## Pseudomonas putida gcvP2 Glycine dehydrogenase (decarboxylating) 2 [Q88CI9]

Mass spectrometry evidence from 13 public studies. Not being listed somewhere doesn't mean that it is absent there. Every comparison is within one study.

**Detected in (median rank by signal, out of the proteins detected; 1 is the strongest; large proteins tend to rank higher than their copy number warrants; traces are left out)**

* cultured cells [#920 of 2000 (13 studies, middle half 620 to 1200)]

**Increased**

* fleQ deletion vs parent strain [engineered Pseudomonas putida KT2440 strain 2162 cells]: 2.3x (n=4)
* acetate vs glucose as carbon source [Pseudomonas putida KT2440 wild-type strain cultures]: 5x (n=3)
* 24 h vs 8 h in tubes [Pseudomonas putida KT2440 engineered strain 2595]: 1.7x (n=3)
* 48 h vs 8 h in tubes [Pseudomonas putida KT2440 engineered strain 2595]: 1.6x (n=3)
* CRISPRi of PP_0813, PP_0815, PP_1317 vs control strain [Pseudomonas putida KT2440 isoprenol-producing CRISPRi strains]: 3.6x (n=3)
* CRISPRi PP_0368+PP_0812+PP_0814 vs control strain [Pseudomonas putida KT2440 CRISPRi strains engineered for isoprenol production]: 2.3x (n=3)
* CRISPRi PP_0751+PP_0814+PP_4189 vs control strain [Pseudomonas putida KT2440 CRISPRi strains engineered for isoprenol production]: 2.6x (n=3)
* CRISPRi PP_0812+PP_0815+PP_4189 vs control strain [Pseudomonas putida KT2440 CRISPRi strains engineered for isoprenol production]: 2.2x (n=3)
* CRISPRi PP_0813+PP_0814+PP_0815 vs control strain [Pseudomonas putida KT2440 CRISPRi strains engineered for isoprenol production]: 2.6x (n=3)
* acetate vs glucose as sole carbon source [rhamnolipid-producing Pseudomonas putida JAG1 (KT2440 derivative) cells grown in M9 mineral medium]: 1.5x (n=5)

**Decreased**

* L-malate added to D-alanine vs D-alanine alone [engineered Pseudomonas putida KT2440 strain grown in M9 minimal medium]: 2.6x (n=3)
* isoprenol vs no isoprenol [Pseudomonas putida KT2440 strain HGL0496 cultured in M9 glucose medium]: 2.7x (n=3)
* isoprenol vs no isoprenol [Pseudomonas putida KT2440 strain HGL0640 cultured in M9 glucose medium]: quantified only in 0640 no isoprenol (n=3)